## APOO – MICOS complex subunit MIC26, Bos taurus

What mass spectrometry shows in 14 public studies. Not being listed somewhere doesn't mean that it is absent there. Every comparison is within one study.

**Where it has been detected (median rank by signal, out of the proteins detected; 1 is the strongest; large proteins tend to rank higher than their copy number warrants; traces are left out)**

• myoblasts | rank 410 of 4800 (1 study)
• sperm | rank 360 of 1700 (3 studies, 320 to 370)
• embryo | rank 410 of 1700 (1 study)
• 8-12 cell embryo | rank 450 of 1600 (1 study)
• 4-6 cell embryo | rank 510 of 1600 (1 study)
• blastocyst | rank 650 of 2000 (1 study)
• granulosa cells | rank 1000 of 4100 (1 study)
• oocytes | rank 460 of 840 (1 study)
• skeletal muscle | rank 600 of 940 (1 study)
• kidney | rank 1500 of 5200 (1 study)
• testis | rank 1800 of 4400 (1 study)
• anterior pituitary | rank 1700 of 3800 (1 study)
• arcuate nucleus | rank 2100 of 4300 (1 study)

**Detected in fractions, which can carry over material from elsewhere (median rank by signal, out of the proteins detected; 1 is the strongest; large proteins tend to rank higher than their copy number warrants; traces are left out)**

• heart, mitochondria | rank 220 of 3500 (1 study)